Mycobacterium tuberculosis D-3-phosphoglycerate dehydrogenase (serA)

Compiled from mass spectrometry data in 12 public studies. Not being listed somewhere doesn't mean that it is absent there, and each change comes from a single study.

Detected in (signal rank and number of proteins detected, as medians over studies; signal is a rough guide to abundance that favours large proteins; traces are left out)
cultured cells | no. 53 of 2000 (11 studies, middle half 34 to 110)

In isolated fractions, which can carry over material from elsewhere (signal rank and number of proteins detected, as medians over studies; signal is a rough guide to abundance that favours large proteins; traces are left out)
cultured cells, culture medium | no. 130 of 760 (2 studies, 110 to 140)

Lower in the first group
acid stress pH 4.5 vs pH 6.5 — culture filtrate of Mycobacterium tuberculosis clinical isolate S169 cultures — 8.1x (n=3)